# yfmL (Probable ATP-dependent RNA helicase YfmL) in Bacillus subtilis

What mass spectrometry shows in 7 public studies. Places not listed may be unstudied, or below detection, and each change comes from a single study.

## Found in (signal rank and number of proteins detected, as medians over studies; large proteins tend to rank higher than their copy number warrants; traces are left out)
* cultured cells: #600 of 1700 (5 studies, 540 to 780)
* spores: #620 of 1300 (1 study)
* pellicle biofilm: #920 of 2500 (1 study)

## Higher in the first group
* Bacillus subtilis cultures grown in LB medium at 37 °C | ymcA deletion vs wild type, before heat shock | 2.2-fold (n=3)
* Bacillus subtilis 168 cells grown in LB | ymcA deletion vs wild type, late exponential phase | 2.2-fold (n=4)
* Bacillus subtilis 168 cells grown in LB | ymcA deletion vs (p)ppGpp0 parent, late exponential phase | 2.1-fold (n=4)

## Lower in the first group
* Bacillus subtilis PY79 cells with clean deletion of rsbRA-rsbS and all other stressosome components | 3% ethanol (60 min) vs untreated, in stressosome deletion strain | 1.6-fold (n=3)
* Bacillus subtilis PY79 cells with stop codons in rsbRA and rsbS and deletion of other stressosome components | 3% ethanol (60 min) vs untreated, in rsbRA/rsbS stop-codon strain | 1.6-fold (n=3)
* Bacillus subtilis cultures grown in LB medium at 37 °C | 60 min at 54 °C vs before heat shock, ymcA deletion | 2-fold (n=3)
* Bacillus subtilis 168 cells grown in LB | transition phase vs late exponential phase, ymcA deletion | 1.6-fold (n=4)
* pellicle biofilm of Bacillus subtilis NCIB 3610 | 20 h vs 8 h of biofilm growth | 1.8-fold (n=3)
* pellicle biofilm of Bacillus subtilis NCIB 3610 | 32 h vs 8 h of biofilm growth | 2-fold (n=3)